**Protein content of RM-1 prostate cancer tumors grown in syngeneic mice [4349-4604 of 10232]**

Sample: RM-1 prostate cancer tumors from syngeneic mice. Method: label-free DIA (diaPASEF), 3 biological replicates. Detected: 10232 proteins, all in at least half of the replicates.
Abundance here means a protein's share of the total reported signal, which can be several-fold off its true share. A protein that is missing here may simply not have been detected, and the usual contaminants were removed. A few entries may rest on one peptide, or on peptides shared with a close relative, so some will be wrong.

| Rank | Symbol | Amount (ppm) |
| --- | --- | --- |
| 4349 | Pipox | 20 |
| 4350 | Ctsk | 20 |
| 4351 | Gabarapl2 | 20 |
| 4352 | Zbtb8os | 20 |
| 4353 | Tmem259 | 20 |
| 4354 | Slc27a1 | 20 |
| 4355 | Axl | 20 |
| 4356 | Nectin2 | 20 |
| 4357 | Rraga | 20 |
| 4358 | Aph1a | 20 |
| 4359 | Rps6ka4 | 20 |
| 4360 | Ubl7 | 20 |
| 4361 | Wbp4 | 20 |
| 4362 | Akt1s1 | 20 |
| 4363 | Cdc42ep1 | 20 |
| 4364 | Yif1a | 20 |
| 4365 | Lpcat2 | 20 |
| 4366 | Smim8 | 20 |
| 4367 | Bud13 | 20 |
| 4368 | Hmg20a | 20 |
| 4369 | Hacd2 | 20 |
| 4370 | Bcar1 | 20 |
| 4371 | Siae | 20 |
| 4372 | Rhbdl2 | 20 |
| 4373 | Tanc1 | 20 |
| 4374 | Tia1 | 20 |
| 4375 | Rin1 | 20 |
| 4376 | Parg | 20 |
| 4377 | Bud31 | 20 |
| 4378 | Cd14 | 20 |
| 4379 | Mdc1 | 20 |
| 4380 | Pawr | 20 |
| 4381 | Plek | 20 |
| 4382 | Cmc2 | 20 |
| 4383 | Gpd1l | 20 |
| 4384 | Gtf3c2 | 20 |
| 4385 | Tnnt3 | 20 |
| 4386 | Tmem41b | 20 |
| 4387 | Gabarapl1 | 20 |
| 4388 | Sp110 | 20 |
| 4389 | Naa30 | 20 |
| 4390 | Ythdf2 | 20 |
| 4391 | Ca13 | 20 |
| 4392 | FRRS1 | 20 |
| 4393 | Keap1 | 20 |
| 4394 | C1galt1 | 20 |
| 4395 | Cystm1 | 20 |
| 4396 | Cog4 | 20 |
| 4397 | Mrrf | 20 |
| 4398 | Cdc7 | 20 |
| 4399 | Rab23 | 20 |
| 4400 | Timm21 | 20 |
| 4401 | Mtr | 20 |
| 4402 | Slc25a46 | 20 |
| 4403 | Atp1b1 | 20 |
| 4404 | Hook3 | 20 |
| 4405 | Heatr5b | 20 |
| 4406 | Dnaaf5 | 20 |
| 4407 | Tsc22d4 | 20 |
| 4408 | Q8VE95 | 20 |
| 4409 | Znf706 | 20 |
| 4410 | Bpgm | 20 |
| 4411 | Pdzd8 | 20 |
| 4412 | Cog2 | 20 |
| 4413 | Pcmtd2 | 20 |
| 4414 | Tyms | 20 |
| 4415 | Parl | 20 |
| 4416 | Tubgcp3 | 20 |
| 4417 | Gtf2ird2 | 20 |
| 4418 | Cpe | 20 |
| 4419 | Med20 | 20 |
| 4420 | Wdr44 | 20 |
| 4421 | Lpcat4 | 20 |
| 4422 | Pold3 | 20 |
| 4423 | Apcs | 20 |
| 4424 | Srxn1 | 20 |
| 4425 | Rfx1 | 20 |
| 4426 | Rock1 | 20 |
| 4427 | Fez2 | 20 |
| 4428 | Atf1 | 20 |
| 4429 | Atp6v0a2 | 20 |
| 4430 | Sp3 | 20 |
| 4431 | Znf771 | 20 |
| 4432 | Ppp6r1 | 20 |
| 4433 | Dnm1 | 20 |
| 4434 | Efr3a | 20 |
| 4435 | Ep400 | 20 |
| 4436 | Cd163 | 20 |
| 4437 | Dnajc5 | 20 |
| 4438 | Nubp2 | 20 |
| 4439 | Prtn3 | 20 |
| 4440 | Mtnd5 | 20 |
| 4441 | Aars2 | 20 |
| 4442 | Stx17 | 20 |
| 4443 | Fxyd5 | 20 |
| 4444 | Mcub | 19 |
| 4445 | D17h6s53e | 19 |
| 4446 | Polr3e | 19 |
| 4447 | Aplf | 19 |
| 4448 | Smc6 | 19 |
| 4449 | Asb3 | 19 |
| 4450 | Gid8 | 19 |
| 4451 | Tmem120a | 19 |
| 4452 | Hrob | 19 |
| 4453 | Csad | 19 |
| 4454 | Impdh1 | 19 |
| 4455 | Ptrhd1 | 19 |
| 4456 | Dag1 | 19 |
| 4457 | Tmem59 | 19 |
| 4458 | Map3k4 | 19 |
| 4459 | Phf6 | 19 |
| 4460 | Retreg2 | 19 |
| 4461 | Ndufaf4 | 19 |
| 4462 | Trappc6b | 19 |
| 4463 | Rsad2 | 19 |
| 4464 | Parp12 | 19 |
| 4465 | Gpr89 | 19 |
| 4466 | Rps6ka1 | 19 |
| 4467 | Dgke | 19 |
| 4468 | Mrps12 | 19 |
| 4469 | Jmjd8 | 19 |
| 4470 | Crocc | 19 |
| 4471 | Exog | 19 |
| 4472 | Usp48 | 19 |
| 4473 | Itgal | 19 |
| 4474 | Serinc3 | 19 |
| 4475 | Gla | 19 |
| 4476 | Ankh | 19 |
| 4477 | Cmss1 | 19 |
| 4478 | Mrps14 | 19 |
| 4479 | Pcbp4 | 19 |
| 4480 | Ercc6l | 19 |
| 4481 | Znf830 | 19 |
| 4482 | Copz2 | 19 |
| 4483 | Ypel5 | 19 |
| 4484 | Itpr2 | 19 |
| 4485 | Dmd | 19 |
| 4486 | Pign | 19 |
| 4487 | Atp11b | 19 |
| 4488 | Tnfrsf22 | 19 |
| 4489 | Dph2 | 19 |
| 4490 | Rnf7 | 19 |
| 4491 | Aig1 | 19 |
| 4492 | Ddr2 | 19 |
| 4493 | Dock5 | 19 |
| 4494 | Yrdc | 19 |
| 4495 | Mettl13 | 19 |
| 4496 | Bcas3 | 19 |
| 4497 | H2-Q7 | 19 |
| 4498 | C9 | 19 |
| 4499 | Eri3 | 19 |
| 4500 | Gpc1 | 19 |
| 4501 | Exoc2 | 19 |
| 4502 | Fbxo2 | 19 |
| 4503 | Mcrip1 | 19 |
| 4504 | Chrac1 | 19 |
| 4505 | Lonp2 | 19 |
| 4506 | Slc7a1 | 19 |
| 4507 | Mphosph6 | 19 |
| 4508 | Kdm3b | 19 |
| 4509 | Usp34 | 19 |
| 4510 | Bod1l | 19 |
| 4511 | Cbll1 | 19 |
| 4512 | Tom1 | 19 |
| 4513 | Lrp4 | 19 |
| 4514 | Tacc2 | 19 |
| 4515 | Dnajc9 | 19 |
| 4516 | Acsf3 | 19 |
| 4517 | Kyat3 | 19 |
| 4518 | Pik3c3 | 19 |
| 4519 | Q8WUR0 | 19 |
| 4520 | Gamt | 19 |
| 4521 | Ep300 | 19 |
| 4522 | Srek1 | 19 |
| 4523 | C1qc | 19 |
| 4524 | Fzd7 | 19 |
| 4525 | Pdf | 19 |
| 4526 | Pex3 | 19 |
| 4527 | Tarbp2 | 19 |
| 4528 | Nubpl | 19 |
| 4529 | Stx16 | 19 |
| 4530 | Hsd17b8 | 19 |
| 4531 | Dnajc16 | 19 |
| 4532 | Thada | 19 |
| 4533 | Rnase4 | 19 |
| 4534 | Cldnd1 | 19 |
| 4535 | Tsc22d1 | 19 |
| 4536 | Exo1 | 19 |
| 4537 | Rsrp1 | 19 |
| 4538 | Edem3 | 19 |
| 4539 | Timm17a | 19 |
| 4540 | Rpusd4 | 19 |
| 4541 | Dnttip2 | 19 |
| 4542 | Rilpl1 | 18 |
| 4543 | Abcg2 | 18 |
| 4544 | Snip1 | 18 |
| 4545 | Fam3a | 18 |
| 4546 | Klhdc4 | 18 |
| 4547 | Alg1 | 18 |
| 4548 | Pip4k2b | 18 |
| 4549 | Hint2 | 18 |
| 4550 | Gpatch11 | 18 |
| 4551 | Mpc1 | 18 |
| 4552 | Abt1 | 18 |
| 4553 | Cdh13 | 18 |
| 4554 | Prodh | 18 |
| 4555 | Prmt7 | 18 |
| 4556 | Ptdss1 | 18 |
| 4557 | Tp53rkb | 18 |
| 4558 | Rnpc3 | 18 |
| 4559 | Mipep | 18 |
| 4560 | Ark2n | 18 |
| 4561 | Smyd5 | 18 |
| 4562 | Plcg2 | 18 |
| 4563 | Gadd45gip1 | 18 |
| 4564 | Taok2 | 18 |
| 4565 | Ralbp1 | 18 |
| 4566 | Nedd1 | 18 |
| 4567 | H1-1 | 18 |
| 4568 | Elmod2 | 18 |
| 4569 | Clk3 | 18 |
| 4570 | Golm1 | 18 |
| 4571 | Efhd1 | 18 |
| 4572 | Ankmy2 | 18 |
| 4573 | Dmac2l | 18 |
| 4574 | Polr1e | 18 |
| 4575 | Serpina10 | 18 |
| 4576 | Itga1 | 18 |
| 4577 | Hikeshi | 18 |
| 4578 | Med23 | 18 |
| 4579 | Noa1 | 18 |
| 4580 | Zmym2 | 18 |
| 4581 | Riok1 | 18 |
| 4582 | Itga7 | 18 |
| 4583 | Tma16 | 18 |
| 4584 | Slc7a6os | 18 |
| 4585 | Dgcr8 | 18 |
| 4586 | Mgat5 | 18 |
| 4587 | Loxl4 | 18 |
| 4588 | Luzp1 | 18 |
| 4589 | Acap1 | 18 |
| 4590 | Aldh4a1 | 18 |
| 4591 | Chm | 18 |
| 4592 | Pih1d1 | 18 |
| 4593 | Mapk12 | 18 |
| 4594 | Akap10 | 18 |
| 4595 | Camk1d | 18 |
| 4596 | Pard3 | 18 |
| 4597 | Rfc1 | 18 |
| 4598 | Myh8 | 18 |
| 4599 | Taf5 | 18 |
| 4600 | Sppl2a | 18 |
| 4601 | Sacs | 18 |
| 4602 | Jup | 18 |
| 4603 | Ankrd40 | 18 |
| 4604 | Znf687 | 18 |